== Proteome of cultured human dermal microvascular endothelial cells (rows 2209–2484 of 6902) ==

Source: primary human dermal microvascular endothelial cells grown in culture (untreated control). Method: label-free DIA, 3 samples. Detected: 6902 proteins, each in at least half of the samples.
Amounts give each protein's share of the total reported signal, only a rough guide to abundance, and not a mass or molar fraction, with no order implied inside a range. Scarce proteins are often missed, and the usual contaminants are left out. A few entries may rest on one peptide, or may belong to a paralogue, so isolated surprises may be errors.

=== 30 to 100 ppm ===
gene_name	description
ABCG5	ATP-binding cassette sub-family G member 5
ABHD10	Palmitoyl-protein thioesterase ABHD10, mitochondrial
ADNP	Activity-dependent neuroprotector homeobox protein
ADO	2-aminoethanethiol dioxygenase
ALKBH5	RNA demethylase ALKBH5
ANKHD1	Ankyrin repeat and KH domain-containing protein 1
AP3M1	AP-3 complex subunit mu-1
APOBEC3B	DNA dC->dU-editing enzyme APOBEC-3B
ARF5	ADP-ribosylation factor 5
ARMCX3	Armadillo repeat-containing X-linked protein 3
ATG7	Ubiquitin-like modifier-activating enzyme ATG7
ATP5F1E	ATP synthase F(1) complex subunit epsilon, mitochondrial
ATP5PF	ATP synthase peripheral stalk subunit F6, mitochondrial
BCL10	B-cell lymphoma/leukemia 10
BCL2L13	Bcl-2-like protein 13
BIN1	Myc box-dependent-interacting protein 1
C1orf122	Uncharacterized protein C1orf122
CASK	Peripheral plasma membrane protein CASK
CCDC93	Coiled-coil domain-containing protein 93
CCS	Copper chaperone for superoxide dismutase
CD47	Leukocyte surface antigen CD47
CEBPZ	CCAAT/enhancer-binding protein zeta
CELF2	CUGBP Elav-like family member 2
CEP170	Centrosomal protein of 170 kDa
CEP43	Centrosomal protein 43
CGGBP1	CGG triplet repeat-binding protein 1
CHEK1	Serine/threonine-protein kinase Chk1
CHERP	Calcium homeostasis endoplasmic reticulum protein
CHMP4A	Charged multivesicular body protein 4a
CIAO1	Probable cytosolic iron-sulfur protein assembly protein CIAO1
CMC2	COX assembly mitochondrial protein 2 homolog
CMTM6	CKLF-like MARVEL transmembrane domain-containing protein 6
COG5	Conserved oligomeric Golgi complex subunit 5
COMMD3	COMM domain-containing protein 3
COPS7B	COP9 signalosome complex subunit 7b
COQ9	Ubiquinone biosynthesis protein COQ9, mitochondrial
CPD	Carboxypeptidase D
CPS1	Carbamoyl-phosphate synthase [ammonia], mitochondrial
CRIP2	Cysteine-rich protein 2
CTBP2	C-terminal-binding protein 2
CTCF	Transcriptional repressor CTCF
CYB5R1	NADH-cytochrome b5 reductase 1
DCBLD2	Discoidin, CUB and LCCL domain-containing protein 2
DCTN4	Dynactin subunit 4
DDAH2	Putative hydrolase DDAH2
DDI2	Protein DDI1 homolog 2
DDX51	ATP-dependent RNA helicase DDX51
DENND2A	DENN domain-containing protein 2A
DENR	Density-regulated protein
DHX16	Pre-mRNA-splicing factor ATP-dependent RNA helicase DHX16
DIDO1	Death-inducer obliterator 1
DIMT1	Dimethyladenosine transferase
DIS3	Exosome complex exonuclease RRP44
DLGAP5	Disks large-associated protein 5
DNAH5	Dynein axonemal heavy chain 5
DNAJC10	DnaJ homolog subfamily C member 10
DNAJC11	DnaJ homolog subfamily C member 11
DNTTIP2	Deoxynucleotidyltransferase terminal-interacting protein 2
DOCK4	Dedicator of cytokinesis protein 4
DSG2	Desmoglein-2
DTD1	D-aminoacyl-tRNA deacylase 1
ECD	Protein ecdysoneless homolog
EIF1AX	Eukaryotic translation initiation factor 1A, X-chromosomal
EIF1B	Eukaryotic translation initiation factor 1b
EMC4	ER membrane protein complex subunit 4
EMC6	ER membrane protein complex subunit 6
ENPP4	Bis(5'-adenosyl)-triphosphatase ENPP4
EPS15L1	Epidermal growth factor receptor substrate 15-like 1
ERGIC3	Endoplasmic reticulum-Golgi intermediate compartment protein 3
ERLIN1	Erlin-1
ERVK3-1	endogenous retrovirus group K3 member 1
EXOC5	Exocyst complex component 5
EXOC7	Exocyst complex component 7
EXOSC2	Exosome complex component RRP4
FAHD2A	Oxaloacetate tautomerase FAHD2A, mitochondrial
FAM114A2	Protein FAM114A2
FERMT2	Fermitin family homolog 2
FLOT1	Flotillin-1
FLOT2	Flotillin-2
FMR1	Fragile X messenger ribonucleoprotein 1
FNBP1L	Formin-binding protein 1-like
GALE	UDP-glucose 4-epimerase
GIGYF2	GRB10-interacting GYF protein 2
GINS2	DNA replication complex GINS protein PSF2
GINS3	DNA replication complex GINS protein PSF3
GLA	Alpha-galactosidase A
GNB1	Guanine nucleotide-binding protein G(I)/G(S)/G(T) subunit beta-1
GNG5	Guanine nucleotide-binding protein G(I)/G(S)/G(O) subunit gamma-5
GTF2F1	General transcription factor IIF subunit 1
H3C15	Histone H3.2
HBS1L	HBS1-like protein
HCFC2	Host cell factor 2
HERC4	Probable E3 ubiquitin-protein ligase HERC4
HMOX2	Heme oxygenase 2
HSBP1	Heat shock factor-binding protein 1
HSPA2	Heat shock-related 70 kDa protein 2
HSPBP1	Hsp70-binding protein 1
IGF2R	Cation-independent mannose-6-phosphate receptor
ILK	Scaffold protein ILK
IMP3	U3 small nucleolar ribonucleoprotein protein IMP3
IRF3	Interferon regulatory factor 3
ITGA2	Integrin alpha-2
ITGA5	Integrin alpha-5
ITM2C	Integral membrane protein 2C
KIFC1	Kinesin-like protein KIFC1
KIRREL1	Kin of IRRE-like protein 1
KLC2	Kinesin light chain 2
LARP4	La-related protein 4
LIG3	DNA ligase 3
LIMD1	LIM domain-containing protein 1
LIPA	Lysosomal acid lipase/cholesteryl ester hydrolase
LMO7	LIM domain only protein 7
LRATD2	Protein LRATD2
LRWD1	Leucine-rich repeat and WD repeat-containing protein 1
LSG1	Large subunit GTPase 1 homolog
LUC7L3	Luc7-like protein 3
MAIP1	m-AAA protease-interacting protein 1, mitochondrial
MAP2K1	Dual specificity mitogen-activated protein kinase kinase 1
METTL1	tRNA (guanine-N(7)-)-methyltransferase
MGLL	Monoglyceride lipase
MICAL3	[F-actin]-monooxygenase MICAL3
MRPL16	Large ribosomal subunit protein uL16m
MRPL22	Large ribosomal subunit protein uL22m
MRPL24	Large ribosomal subunit protein uL24m
MRPL34	Large ribosomal subunit protein bL34m
MRPL4	Large ribosomal subunit protein uL4m
MRPL40	Large ribosomal subunit protein mL40
MRPL44	Large ribosomal subunit protein mL44
MRPL46	Large ribosomal subunit protein mL46
MRPL49	Large ribosomal subunit protein mL49
MRPL53	Large ribosomal subunit protein mL53
MRPL9	Large ribosomal subunit protein bL9m
MRPS22	Small ribosomal subunit protein mS22
MRPS5	Small ribosomal subunit protein uS5m
MT1G	Metallothionein-1G
MTCH1	Mitochondrial carrier homolog 1
MTM1	Myotubularin
MTX1	Metaxin-1
MYDGF	Myeloid-derived growth factor
MYO1E	Unconventional myosin-Ie
NCAPD3	Condensin-2 complex subunit D3
NCDN	Neurochondrin
NCK1	SH2/SH3 adapter protein NCK1
NDUFA7	NADH dehydrogenase [ubiquinone] 1 alpha subcomplex subunit 7
NDUFA8	NADH dehydrogenase [ubiquinone] 1 alpha subcomplex subunit 8
NDUFB8	NADH dehydrogenase [ubiquinone] 1 beta subcomplex subunit 8, mitochondrial
NF2	Merlin
NIF3L1	NIF3-like protein 1
NIFK	MKI67 FHA domain-interacting nucleolar phosphoprotein
NIPBL	Nipped-B-like protein
NOP9	Nucleolar protein 9
NUDT19	Acyl-coenzyme A diphosphatase NUDT19
NUMB	Protein numb homolog
NUP188	Nucleoporin NUP188
NXF1	Nuclear RNA export factor 1
OCRL	Inositol polyphosphate 5-phosphatase OCRL
OFD1	Centriole and centriolar satellite protein OFD1
OPA1	Dynamin-like GTPase OPA1, mitochondrial
OSBPL9	Oxysterol-binding protein-related protein 9
OSTF1	Osteoclast-stimulating factor 1
P3H1	Prolyl 3-hydroxylase 1
PBK	Lymphokine-activated killer T-cell-originated protein kinase
PCYT1A	Choline-phosphate cytidylyltransferase A
PDCL3	Phosducin-like protein 3
PDE4DIP	Myomegalin
PDF	Peptide deformylase, mitochondrial
PDPK1	3-phosphoinositide-dependent protein kinase 1
PDPR	Pyruvate dehydrogenase phosphatase regulatory subunit, mitochondrial
PDXDC1	Pyridoxal-dependent decarboxylase domain-containing protein 1
PDXP	Chronophin
PENK	Proenkephalin-A
PFKM	ATP-dependent 6-phosphofructokinase, muscle type
PGM3	Phosphoacetylglucosamine mutase
PGP	Glycerol-3-phosphate phosphatase
PICALM	Phosphatidylinositol-binding clathrin assembly protein
PIK3R4	Phosphoinositide 3-kinase regulatory subunit 4
PLAA	Phospholipase A-2-activating protein
PLAU	Urokinase-type plasminogen activator
PLCB4	1-phosphatidylinositol 4,5-bisphosphate phosphodiesterase beta-4
PLXNB2	Plexin-B2
PMM2	Phosphomannomutase 2
PNO1	RNA-binding protein PNO1
POLR1B	DNA-directed RNA polymerase I subunit RPA2
POLR2H	DNA-directed RNA polymerases I, II, and III subunit RPABC3
PPAT	Amidophosphoribosyltransferase
PPFIBP1	Liprin-beta-1
PPIC	Peptidyl-prolyl cis-trans isomerase C
PPM1F	Protein phosphatase 1F
PPP1R13B	Apoptosis-stimulating of p53 protein 1
PPP2R2A	Serine/threonine-protein phosphatase 2A 55 kDa regulatory subunit B alpha isoform
PPP3CB	Serine/threonine-protein phosphatase 2B catalytic subunit beta isoform
PPP6R1	Serine/threonine-protein phosphatase 6 regulatory subunit 1
PRKACA	cAMP-dependent protein kinase catalytic subunit alpha
PRKAG3	5'-AMP-activated protein kinase subunit gamma-3
PRKCD	Protein kinase C delta type
PRRC2A	Protein PRRC2A
PRXL2A	Peroxiredoxin-like 2A
PSAP	Prosaposin
PTPN12	Tyrosine-protein phosphatase non-receptor type 12
PUS7	Pseudouridylate synthase 7 homolog
PWP1	Periodic tryptophan protein 1 homolog
PWP2	Periodic tryptophan protein 2 homolog
RAB21	Ras-related protein Rab-21
RAD1	Cell cycle checkpoint protein RAD1
RAE1	mRNA export factor RAE1
RAP2B	Ras-related protein Rap-2b
RAVER1	ribonucleoprotein, PTB binding 1
RB1	Retinoblastoma-associated protein
RBM25	RNA-binding protein 25
RBM27	RNA-binding protein 27
RBM34	RNA-binding protein 34
RELA	Transcription factor p65
RFT1	Man(5)GlcNAc(2)-PP-dolichol translocation protein RFT1
RMDN1	Regulator of microtubule dynamics protein 1
RMDN3	Regulator of microtubule dynamics protein 3
ROCK2	Rho-associated protein kinase 2
RPF2	Ribosome production factor 2 homolog
RPP30	Ribonuclease P protein subunit p30
RRAGA	Ras-related GTP-binding protein A
RWDD1	RWD domain-containing protein 1
SEC24A	Protein transport protein Sec24A
SF3A2	Splicing factor 3A subunit 2
SF3B5	Splicing factor 3B subunit 5
SGPL1	Sphingosine-1-phosphate lyase 1
SH3GLB2	Endophilin-B2
SIN3A	Paired amphipathic helix protein Sin3a
SLC37A3	Sugar phosphate exchanger 3
SLTM	SAFB-like transcription modulator
SMAP1	Stromal membrane-associated protein 1
SMARCE1	SWI/SNF-related matrix-associated actin-dependent regulator of chromatin subfamily E member 1
SMN1	Survival motor neuron protein
SON	Protein SON
SPOUT1	28S rRNA (uridine-N(3))-methyltransferase
SRC	Proto-oncogene tyrosine-protein kinase Src
SSR3	Translocon-associated protein subunit gamma
STAM2	Signal transducing adapter molecule 2
STIM1	Stromal interaction molecule 1
STRN4	Striatin-4
SYNE2	Nesprin-2
TAP1	Antigen peptide transporter 1
TBC1D17	TBC1 domain family member 17
TBC1D2	TBC1 domain family member 2A
TBC1D25	TBC1 domain family member 25
TBPL1	TATA box-binding protein-like 1
TFB2M	Dimethyladenosine transferase 2, mitochondrial
THOC3	THO complex subunit 3
TIPRL	TIP41-like protein
TJP2	Tight junction protein 2
TMED5	Transmembrane emp24 domain-containing protein 5
TMEM230	Transmembrane protein 230
TMEM40	Transmembrane protein 40
TP53BP1	TP53-binding protein 1
TPBG	Trophoblast glycoprotein
TPX2	Targeting protein for Xklp2
TRAM1	Translocating chain-associated membrane protein 1
TRAPPC5	Trafficking protein particle complex subunit 5
TRMT6	tRNA (adenine(58)-N(1))-methyltransferase non-catalytic subunit TRM6
TSR1	Pre-rRNA-processing protein TSR1 homolog
TTN	Titin
TWF1	Twinfilin-1
TYMP	Thymidine phosphorylase
UBE2Q1	Ubiquitin-conjugating enzyme E2 Q1
UBXN7	UBX domain-containing protein 7
UCHL5	Ubiquitin carboxyl-terminal hydrolase isozyme L5
USP19	Ubiquitin carboxyl-terminal hydrolase 19
USP24	Ubiquitin carboxyl-terminal hydrolase 24
VKORC1L1	Vitamin K epoxide reductase complex subunit 1-like protein 1
VPS16	Vacuolar protein sorting-associated protein 16 homolog
WASHC5	WASH complex subunit 5
WIPF2	WAS/WASL-interacting protein family member 2
XPOT	Exportin-T
ZBTB8OS	Protein archease
ZC3H4	Zinc finger CCCH domain-containing protein 4
ZCCHC8	Zinc finger CCHC domain-containing protein 8
ZNF622	Cytoplasmic 60S subunit biogenesis factor ZNF622
ZNRD2	Protein ZNRD2